TG 17:0_18:1_22:1

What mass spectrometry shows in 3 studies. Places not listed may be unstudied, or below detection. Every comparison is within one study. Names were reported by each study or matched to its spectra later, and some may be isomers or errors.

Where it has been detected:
* Angus cells (Canis lupus familiaris); 1 study
* C2 cells (Canis lupus familiaris); 1 study
* CMT12 cells (Canis lupus familiaris); 1 study
* CMT27 cells (Canis lupus familiaris); 1 study
* Hep3B cells (Homo sapiens); 1 study
* white adipose tissue (Homo sapiens); 1 study